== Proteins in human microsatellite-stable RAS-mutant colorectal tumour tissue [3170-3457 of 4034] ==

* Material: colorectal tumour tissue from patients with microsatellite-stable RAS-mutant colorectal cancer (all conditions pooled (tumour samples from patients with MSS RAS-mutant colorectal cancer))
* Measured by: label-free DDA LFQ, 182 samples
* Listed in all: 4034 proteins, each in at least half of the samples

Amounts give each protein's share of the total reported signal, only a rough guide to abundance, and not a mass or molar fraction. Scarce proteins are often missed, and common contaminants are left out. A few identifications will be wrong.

gene_name	accession	name	abundance (ppm)	detected_in
MEAK7	Q6P9B6	MTOR-associated protein MEAK7	8.5	148/182
MARCHF5	Q9NX47	E3 ubiquitin-protein ligase MARCHF5	8.5	157/182
ISG20	Q96AZ6	Interferon-stimulated gene 20 kDa protein	8.5	148/182
IFI35	P80217	Interferon-induced 35 kDa protein	8.5	144/182
HSPA14	Q0VDF9	Heat shock 70 kDa protein 14	8.5	140/182
PRXL2B	Q8TBF2	Prostamide/prostaglandin F synthase	8.5	136/182
IGKV1-5	P01602	Immunoglobulin kappa variable 1-5	8.5	134/182
DRAP1	Q14919	Dr1-associated corepressor	8.5	150/182
B4GALT1	P15291	Beta-1,4-galactosyltransferase 1	8.5	139/182
ARMC10	Q8N2F6	Armadillo repeat-containing protein 10	8.5	118/182
CRP	P02741	C-reactive protein	8.4	130/182
DNAJC19	Q96DA6	Mitochondrial import inner membrane translocase subunit TIM14	8.4	153/182
NEU1	Q99519	Sialidase-1	8.4	147/182
PIR	O00625	Pirin	8.4	132/182
SSU72	Q9NP77	RNA polymerase II subunit A C-terminal domain phosphatase SSU72	8.4	136/182
CDIPT	O14735	CDP-diacylglycerol--inositol 3-phosphatidyltransferase	8.4	130/182
DOCK6	Q96HP0	Dedicator of cytokinesis protein 6	8.4	119/182
PSMG2	Q969U7	Proteasome assembly chaperone 2	8.4	132/182
PHF6	Q8IWS0	PHD finger protein 6	8.3	149/182
SSH3	Q8TE77	Protein phosphatase Slingshot homolog 3	8.3	152/182
TTC9C	Q8N5M4	Tetratricopeptide repeat protein 9C	8.3	138/182
ARFIP2	P53365	Arfaptin-2	8.3	155/182
COQ7	Q99807	NADPH-dependent 3-demethoxyubiquinone 3-hydroxylase, mitochondrial	8.3	128/182
TRAPPC3	O43617	Trafficking protein particle complex subunit 3	8.2	160/182
RRP9	O43818	U3 small nucleolar RNA-interacting protein 2	8.2	136/182
MGMT	P16455	Methylated-DNA--protein-cysteine methyltransferase	8.2	138/182
BCL2L13	Q9BXK5	Bcl-2-like protein 13	8.2	124/182
UNC13D	Q70J99	Protein unc-13 homolog D	8.2	101/182
PQBP1	O60828	Polyglutamine-binding protein 1	8.2	142/182
FABP6	P51161	Gastrotropin	8.2	114/182
EIF2B3	Q9NR50	Translation initiation factor eIF2B subunit gamma	8.2	155/182
COG2	Q14746	Conserved oligomeric Golgi complex subunit 2	8.1	127/182
WRNIP1	Q96S55	ATPase WRNIP1	8.1	125/182
MRPS5	P82675	Small ribosomal subunit protein uS5m	8.1	133/182
PFDN4	Q9NQP4	Prefoldin subunit 4	8.1	102/182
CELF2	O95319	CUGBP Elav-like family member 2	8.1	135/182
AKAP1	Q92667	A-kinase anchor protein 1, mitochondrial	8.1	128/182
MT-CO3	P00414	Cytochrome c oxidase subunit 3	8.1	140/182
NOC2L	Q9Y3T9	Nucleolar complex protein 2 homolog	8.1	147/182
MLKL	Q8NB16	Mixed lineage kinase domain-like protein	8.1	136/182
CD38	P28907	ADP-ribosyl cyclase/cyclic ADP-ribose hydrolase 1	8.1	123/182
AGPAT5	Q9NUQ2	1-acyl-sn-glycerol-3-phosphate acyltransferase epsilon	8.1	127/182
DHRS11	Q6UWP2	Dehydrogenase/reductase SDR family member 11	8.1	127/182
ATP6V1D	Q9Y5K8	V-type proton ATPase subunit D	8.1	153/182
TRADD	Q15628	Tumor necrosis factor receptor type 1-associated DEATH domain protein	8.1	108/182
PLIN4	Q96Q06	Perilipin-4	8.1	140/182
LSM7	Q9UK45	U6 snRNA-associated Sm-like protein LSm7	8.1	149/182
PES1	O00541	Pescadillo homolog	8.1	141/182
GPC1	P35052	Glypican-1	8.1	98/182
GNE	Q9Y223	Bifunctional UDP-N-acetylglucosamine 2-epimerase/N-acetylmannosamine kinase	8.1	139/182
PEAK1	Q9H792	Inactive tyrosine-protein kinase PEAK1	8	114/182
FAAH	O00519	Fatty-acid amide hydrolase 1	8	123/182
HINT3	Q9NQE9	Adenosine 5'-monophosphoramidase HINT3	8	136/182
GMFG	O60234	Glia maturation factor gamma	8	127/182
MMGT1	Q8N4V1	ER membrane protein complex subunit 5	8	140/182
ENG	P17813	Endoglin	8	147/182
SMARCD2	Q92925	SWI/SNF-related matrix-associated actin-dependent regulator of chromatin subfamily D member 2	8	146/182
STAT2	P52630	Signal transducer and activator of transcription 2	8	133/182
AHCYL1	O43865	S-adenosylhomocysteine hydrolase-like protein 1	8	143/182
THOC2	Q8NI27	THO complex subunit 2	8	150/182
PPOX	P50336	Protoporphyrinogen oxidase	7.9	136/182
NXF1	Q9UBU9	Nuclear RNA export factor 1	7.9	139/182
COMMD9	Q9P000	COMM domain-containing protein 9	7.9	126/182
CPSF2	Q9P2I0	Cleavage and polyadenylation specificity factor subunit 2	7.9	140/182
MECP2	P51608	Methyl-CpG-binding protein 2	7.9	143/182
PPFIBP1	Q86W92	Liprin-beta-1	7.9	129/182
PTPN12	Q05209	Tyrosine-protein phosphatase non-receptor type 12	7.9	139/182
NLE1	Q9NVX2	Notchless protein homolog 1	7.9	135/182
PPP2R5A	Q15172	Serine/threonine-protein phosphatase 2A 56 kDa regulatory subunit alpha isoform	7.9	132/182
MT-ATP8	P03928	ATP synthase F(0) complex subunit 8	7.9	125/182
GPC4	O75487	Glypican-4	7.9	121/182
CTHRC1	Q96CG8	Collagen triple helix repeat-containing protein 1	7.9	138/182
MAP2K1	Q02750	Dual specificity mitogen-activated protein kinase kinase 1	7.8	142/182
OVCA2	Q8WZ82	Esterase OVCA2	7.8	141/182
LEMD3	Q9Y2U8	Inner nuclear membrane protein Man1	7.8	146/182
HMBS	P08397	Porphobilinogen deaminase	7.8	128/182
CAMK2G	Q13555	Calcium/calmodulin-dependent protein kinase type II subunit gamma	7.8	135/182
CLPTM1L	Q96KA5	Lipid scramblase CLPTM1L	7.8	109/182
UBE2L6	O14933	Ubiquitin/ISG15-conjugating enzyme E2 L6	7.8	102/182
RAI14	Q9P0K7	Ankycorbin	7.8	143/182
CDC73	Q6P1J9	Parafibromin	7.8	128/182
SARG	Q9BW04	Specifically androgen-regulated gene protein	7.8	131/182
HIP1R	O75146	Huntingtin-interacting protein 1-related protein	7.8	141/182
FMR1	Q06787	Fragile X messenger ribonucleoprotein 1	7.8	131/182
HOOK3	Q86VS8	Protein Hook homolog 3	7.7	109/182
TTI1	O43156	TELO2-interacting protein 1 homolog	7.7	149/182
PSMG1	O95456	Proteasome assembly chaperone 1	7.7	115/182
CUX1	Q13948	Protein CASP	7.7	148/182
BAG1	Q99933	BAG family molecular chaperone regulator 1	7.7	130/182
DSC2	Q02487	Desmocollin-2	7.7	134/182
MOB4	Q9Y3A3	MOB-like protein phocein	7.7	139/182
ALG2	Q9H553	Alpha-1,3/1,6-mannosyltransferase ALG2	7.7	109/182
COMMD3	Q9UBI1	COMM domain-containing protein 3	7.7	146/182
HDHD2	Q9H0R4	Haloacid dehalogenase-like hydrolase domain-containing protein 2	7.7	143/182
AAMDC	Q9H7C9	Mth938 domain-containing protein	7.7	141/182
TPD52L1	Q16890	Tumor protein D53	7.7	119/182
ELOVL1	Q9BW60	Very long chain fatty acid elongase 1	7.7	137/182
UBXN4	Q92575	UBX domain-containing protein 4	7.6	130/182
STAP2	Q9UGK3	Signal-transducing adaptor protein 2	7.6	120/182
SYMPK	Q92797	Symplekin	7.6	140/182
TUBAL3	A6NHL2	Tubulin alpha chain-like 3	7.6	121/182
SLC30A7	Q8NEW0	Zinc transporter 7	7.6	133/182
EMC8	O43402	ER membrane protein complex subunit 8	7.6	154/182
TSPAN15	O95858	Tetraspanin-15	7.6	132/182
LYRM7	Q5U5X0	Complex III assembly factor LYRM7	7.6	120/182
MRC1	P22897	Macrophage mannose receptor 1	7.6	116/182
APPL2	Q8NEU8	DCC-interacting protein 13-beta	7.6	147/182
TP53I11	O14683	Tumor protein p53-inducible protein 11	7.6	140/182
ADISSP	Q9GZN8	Adipose-secreted signaling protein	7.5	152/182
AQR	O60306	RNA helicase aquarius	7.5	133/182
SELENOI	Q9C0D9	Ethanolaminephosphotransferase 1	7.5	108/182
RPP30	P78346	Ribonuclease P protein subunit p30	7.5	132/182
UBL4A	P11441	Ubiquitin-like protein 4A	7.5	148/182
MPP1	Q00013	55 kDa erythrocyte membrane protein	7.5	145/182
MRPS26	Q9BYN8	Small ribosomal subunit protein mS26	7.4	127/182
AUP1	Q9Y679	Lipid droplet-regulating VLDL assembly factor AUP1	7.4	157/182
FMNL1	O95466	Formin-like protein 1	7.4	125/182
FNDC3A	Q9Y2H6	Fibronectin type-III domain-containing protein 3A	7.4	135/182
DIP2B	Q9P265	Disco-interacting protein 2 homolog B	7.4	144/182
PKN2	Q16513	Serine/threonine-protein kinase N2	7.4	136/182
ANKS4B	Q8N8V4	Ankyrin repeat and SAM domain-containing protein 4B	7.4	140/182
SYNM	O15061	Synemin	7.4	156/182
CELA3A	P09093	Chymotrypsin-like elastase family member 3A	7.4	112/182
ATXN2	Q99700	Ataxin-2	7.3	111/182
TSPAN6	O43657	Tetraspanin-6	7.3	134/182
TBCE	Q15813	Tubulin-specific chaperone E	7.3	121/182
RNASEH2A	O75792	Ribonuclease H2 subunit A	7.3	119/182
NEBL	O76041	Nebulette	7.3	135/182
RBM26	Q5T8P6	RNA-binding protein 26	7.3	135/182
DLG3	Q92796	Disks large homolog 3	7.3	138/182
FMNL2	Q96PY5	Formin-like protein 2	7.3	114/182
PRRC2A	P48634	Protein PRRC2A	7.3	103/182
HSPA4L	O95757	Heat shock 70 kDa protein 4L	7.3	113/182
POLDIP3	Q9BY77	Polymerase delta-interacting protein 3	7.3	145/182
PAPOLA	P51003	Poly(A) polymerase alpha	7.3	137/182
FKBP7	Q9Y680	Peptidyl-prolyl cis-trans isomerase FKBP7	7.3	127/182
SCIN	Q9Y6U3	Scinderin	7.3	124/182
LSM12	Q3MHD2	Protein LSM12	7.3	141/182
FAM91A1	Q658Y4	Protein FAM91A1	7.3	128/182
LCLAT1	Q6UWP7	Lysocardiolipin acyltransferase 1	7.2	145/182
BRCC3	P46736	Lys-63-specific deubiquitinase BRCC36	7.2	148/182
GIT2	Q14161	ARF GTPase-activating protein GIT2	7.2	126/182
DGKA	P23743	Diacylglycerol kinase alpha	7.2	138/182
VKORC1	Q9BQB6	Vitamin K epoxide reductase complex subunit 1	7.2	126/182
HSD17B2	P37059	17-beta-hydroxysteroid dehydrogenase type 2	7.2	116/182
NRP1	O14786	Neuropilin-1	7.2	115/182
GPD1	P21695	Glycerol-3-phosphate dehydrogenase [NAD(+)], cytoplasmic	7.2	135/182
NT5DC3	Q86UY8	5'-nucleotidase domain-containing protein 3	7.2	112/182
MRPL35	Q9NZE8	Large ribosomal subunit protein bL35m	7.2	151/182
CHMP2A	O43633	Charged multivesicular body protein 2a	7.1	135/182
MMP14	P50281	Matrix metalloproteinase-14	7.1	106/182
KRAS	P01116	GTPase KRas	7.1	141/182
EVL	Q9UI08	Ena/VASP-like protein	7.1	145/182
REG3A	Q06141	Regenerating islet-derived protein 3-alpha	7.1	118/182
MUC5AC	P98088	Mucin-5AC	7.1	127/182
HLA-DQB1	P01920	HLA class II histocompatibility antigen, DQ beta 1 chain	7.1	140/182
SCYL2	Q6P3W7	SCY1-like protein 2	7.1	144/182
COPS7A	Q9UBW8	COP9 signalosome complex subunit 7a	7.1	137/182
USP4	Q13107	Ubiquitin carboxyl-terminal hydrolase 4	7.1	150/182
SGCD	Q92629	Delta-sarcoglycan	7	127/182
IGHV1-3/IGHV1-8/IGHV1-69D	A0A0C4DH29	Immunoglobulin heavy variable 1-3	7	136/182
NELFCD	Q8IXH7	Negative elongation factor C/D	7	123/182
RAB5A	P20339	Ras-related protein Rab-5A	7	118/182
SMARCE1	Q969G3	SWI/SNF-related matrix-associated actin-dependent regulator of chromatin subfamily E member 1	7	129/182
HDDC2	Q7Z4H3	5'-deoxynucleotidase HDDC2	7	131/182
TMBIM6	P55061	Bax inhibitor 1	7	152/182
SAP30BP	Q9UHR5	SAP30-binding protein	7	131/182
SIRT2	Q8IXJ6	NAD-dependent protein deacetylase sirtuin-2	7	141/182
MAP1LC3B/MAP1LC3B2	Q9GZQ8	Microtubule-associated protein 1 light chain 3 beta	6.9	154/182
MTOR	P42345	Serine/threonine-protein kinase mTOR	6.9	134/182
TMTC3	Q6ZXV5	Protein O-mannosyl-transferase TMTC3	6.9	133/182
CHMP5	Q9NZZ3	Charged multivesicular body protein 5	6.9	136/182
PTGR2	Q8N8N7	Prostaglandin reductase 2	6.9	109/182
OGA	O60502	Protein O-GlcNAcase	6.9	132/182
UACA	Q9BZF9	Uveal autoantigen with coiled-coil domains and ankyrin repeats	6.9	132/182
ST6GAL1	P15907	Beta-galactoside alpha-2,6-sialyltransferase 1	6.9	123/182
NAAA	Q02083	N-acylethanolamine-hydrolyzing acid amidase	6.8	137/182
GTF3C1	Q12789	General transcription factor 3C polypeptide 1	6.8	105/182
NBN	O60934	Nibrin	6.8	138/182
TOR1AIP2	Q8NFQ8	Torsin-1A-interacting protein 2	6.8	163/182
MFF	Q9GZY8	Mitochondrial fission factor	6.8	114/182
SCAF4	O95104	SR-related and CTD-associated factor 4	6.8	155/182
GABARAPL2	P60520	Gamma-aminobutyric acid receptor-associated protein-like 2	6.8	141/182
DNAJC5	Q9H3Z4	DnaJ homolog subfamily C member 5	6.8	112/182
PROS1	P07225	Vitamin K-dependent protein S	6.7	147/182
PARN	O95453	Poly(A)-specific ribonuclease PARN	6.7	116/182
VPS33B	Q9H267	Vacuolar protein sorting-associated protein 33B	6.7	124/182
NUP88	Q99567	Nuclear pore complex protein Nup88	6.7	144/182
ABRAXAS2	Q15018	BRISC complex subunit Abraxas 2	6.7	148/182
CALML4	Q96GE6	Calmodulin-like protein 4	6.7	133/182
SMARCC1	Q92922	SWI/SNF complex subunit SMARCC1	6.7	127/182
SLC16A3	O15427	Monocarboxylate transporter 4	6.7	140/182
IWS1	Q96ST2	Protein IWS1 homolog	6.6	139/182
POLR1A	O95602	DNA-directed RNA polymerase I subunit RPA1	6.6	126/182
ABCB7	O75027	Iron-sulfur clusters transporter ABCB7, mitochondrial	6.6	137/182
CHGA	P10645	Chromogranin-A	6.6	140/182
AGPAT3	Q9NRZ7	1-acyl-sn-glycerol-3-phosphate acyltransferase gamma	6.6	148/182
PBRM1	Q86U86	Protein polybromo-1	6.6	127/182
GOLGA5	Q8TBA6	Golgin subfamily A member 5	6.6	147/182
THOC6	Q86W42	THO complex subunit 6	6.6	137/182
MRPL18	Q9H0U6	Large ribosomal subunit protein uL18m	6.6	127/182
IL4I1	Q96RQ9	L-amino-acid oxidase	6.6	127/182
ELAC2	Q9BQ52	Zinc phosphodiesterase ELAC protein 2	6.6	130/182
QRICH1	Q2TAL8	Transcriptional regulator QRICH1	6.6	148/182
HEATR1	Q9H583	HEAT repeat-containing protein 1	6.6	127/182
PDE6D	O43924	Retinal rod rhodopsin-sensitive cGMP 3',5'-cyclic phosphodiesterase subunit delta	6.6	146/182
NUP37	Q8NFH4	Nucleoporin Nup37	6.6	137/182
STK38L	Q9Y2H1	Serine/threonine-protein kinase 38-like	6.5	131/182
YME1L1	Q96TA2	ATP-dependent zinc metalloprotease YME1L1	6.5	119/182
CRELD2	Q6UXH1	Protein disulfide isomerase CRELD2	6.5	140/182
GEMIN5	Q8TEQ6	Gem-associated protein 5	6.5	126/182
NISCH	Q9Y2I1	Nischarin	6.5	114/182
TLE3	Q04726	Transducin-like enhancer protein 3	6.5	113/182
PPP2CB	P62714	Serine/threonine-protein phosphatase 2A catalytic subunit beta isoform	6.5	128/182
CIAO2A	Q9H5X1	Cytosolic iron-sulfur assembly component 2A	6.5	141/182
SH3D19	Q5HYK7	SH3 domain-containing protein 19	6.5	94/182
RGS10	O43665	Regulator of G-protein signaling 10	6.5	123/182
HAAO	P46952	3-hydroxyanthranilate 3,4-dioxygenase	6.5	112/182
S100A14	Q9HCY8	Protein S100-A14	6.5	125/182
MARS2	Q96GW9	Methionine--tRNA ligase, mitochondrial	6.4	120/182
ALOX15	P16050	Polyunsaturated fatty acid lipoxygenase ALOX15	6.4	103/182
SLC39A11	Q8N1S5	Zinc transporter ZIP11	6.4	139/182
CFL2	Q9Y281	Cofilin-2	6.4	134/182
SPINK4	O60575	Serine protease inhibitor Kazal-type 4	6.4	95/182
CRLF3	Q8IUI8	Cytokine receptor-like factor 3	6.4	152/182
CPA3	P15088	Mast cell carboxypeptidase A	6.4	113/182
PDLIM2	Q96JY6	PDZ and LIM domain protein 2	6.4	138/182
UBE2C	O00762	Ubiquitin-conjugating enzyme E2 C	6.4	126/182
NOP10	Q9NPE3	H/ACA ribonucleoprotein complex subunit 3	6.4	107/182
PLCH1	Q4KWH8	1-phosphatidylinositol 4,5-bisphosphate phosphodiesterase eta-1	6.4	136/182
NUDT15	Q9NV35	Nucleotide triphosphate diphosphatase NUDT15	6.4	128/182
ZNF706	Q9Y5V0	Zinc finger protein 706	6.4	100/182
PAM16	Q9Y3D7	Mitochondrial import inner membrane translocase subunit TIM16	6.4	99/182
CD82	P27701	CD82 antigen	6.4	140/182
WASH3P/WASH2P	C4AMC7	Putative WAS protein family homolog 3	6.3	143/182
KLKB1	P03952	Plasma kallikrein	6.3	142/182
CDC16	Q13042	Cell division cycle protein 16 homolog	6.3	138/182
VPS50	Q96JG6	Syndetin	6.3	126/182
ALDH1L2	Q3SY69	Mitochondrial 10-formyltetrahydrofolate dehydrogenase	6.3	116/182
IBA57	Q5T440	Iron-sulfur cluster assembly factor IBA57, mitochondrial	6.3	145/182
MOV10	Q9HCE1	Helicase MOV-10	6.3	146/182
GOPC	Q9HD26	Golgi-associated PDZ and coiled-coil motif-containing protein	6.3	138/182
TOR1B	O14657	Torsin-1B	6.3	132/182
COG6	Q9Y2V7	Conserved oligomeric Golgi complex subunit 6	6.3	125/182
LCMT1	Q9UIC8	Leucine carboxyl methyltransferase 1	6.2	136/182
GSTZ1	O43708	Maleylacetoacetate isomerase	6.2	127/182
CCDC25	Q86WR0	Coiled-coil domain-containing protein 25	6.2	134/182
MGAT1	P26572	Alpha-1,3-mannosyl-glycoprotein 2-beta-N-acetylglucosaminyltransferase	6.2	133/182
SAA1	P0DJI8	Serum amyloid A-1 protein	6.2	107/182
MRPS15	P82914	Small ribosomal subunit protein uS15m	6.2	134/182
GOSR2	O14653	Golgi SNAP receptor complex member 2	6.2	111/182
PLCG2	P16885	1-phosphatidylinositol 4,5-bisphosphate phosphodiesterase gamma-2	6.2	124/182
DUSP23	Q9BVJ7	Dual specificity protein phosphatase 23	6.2	122/182
MAPKAPK2	P49137	MAP kinase-activated protein kinase 2	6.2	110/182
PTPRK	Q15262	Receptor-type tyrosine-protein phosphatase kappa	6.2	121/182
RABAC1	Q9UI14	Prenylated Rab acceptor protein 1	6.2	119/182
PUDP	Q08623	Pseudouridine-5'-phosphatase	6.2	123/182
WDR36	Q8NI36	WD repeat-containing protein 36	6.2	128/182
PXDN	Q92626	Peroxidasin homolog	6.2	118/182
TTC19	Q6DKK2	Tetratricopeptide repeat protein 19, mitochondrial	6.1	133/182
ABCF3	Q9NUQ8	ATP-binding cassette sub-family F member 3	6.1	120/182
KYAT3	Q6YP21	Kynurenine--oxoglutarate transaminase 3	6.1	127/182
OGN	P20774	Mimecan	6.1	109/182
KIAA2013	Q8IYS2	Uncharacterized protein KIAA2013	6.1	131/182
RASA1	P20936	Ras GTPase-activating protein 1	6.1	141/182
NOSIP	Q9Y314	Nitric oxide synthase-interacting protein	6.1	134/182
PPP4C	P60510	Serine/threonine-protein phosphatase 4 catalytic subunit	6.1	111/182
MTARC2	Q969Z3	Mitochondrial amidoxime reducing component 2	6.1	137/182
FABP3	P05413	Fatty acid-binding protein, heart	6.1	121/182
FIBP	O43427	Acidic fibroblast growth factor intracellular-binding protein	6.1	137/182
AIDA	Q96BJ3	Axin interactor, dorsalization-associated protein	6.1	139/182
GALNT5	Q7Z7M9	Polypeptide N-acetylgalactosaminyltransferase 5	6	110/182
MRPS18A	Q9NVS2	Large ribosomal subunit protein mL66	6	126/182
NEK9	Q8TD19	Serine/threonine-protein kinase Nek9	6	146/182
ALDH1A2	O94788	Retinal dehydrogenase 2	6	119/182
LRCH1	Q9Y2L9	Leucine-rich repeat and calponin homology domain-containing protein 1	6	120/182
MTHFD2	P13995	Bifunctional methylenetetrahydrofolate dehydrogenase/cyclohydrolase, mitochondrial	6	118/182
SDC1	P18827	Syndecan-1	6	93/182
ARMC1	Q9NVT9	Armadillo repeat-containing protein 1	6	129/182
TBC1D5	Q92609	TBC1 domain family member 5	6	127/182
WBP2	Q969T9	WW domain-binding protein 2	6	121/182
CASP7	P55210	Caspase-7	6	113/182
VAMP7	P51809	Vesicle-associated membrane protein 7	6	129/182
TM9SF1	O15321	Transmembrane 9 superfamily member 1	5.9	119/182
PPP4R2	Q9NY27	Serine/threonine-protein phosphatase 4 regulatory subunit 2	5.9	137/182
TRMT6	Q9UJA5	tRNA (adenine(58)-N(1))-methyltransferase non-catalytic subunit TRM6	5.9	127/182
CTBS	Q01459	Di-N-acetylchitobiase	5.9	114/182
ASCC3	Q8N3C0	Activating signal cointegrator 1 complex subunit 3	5.9	129/182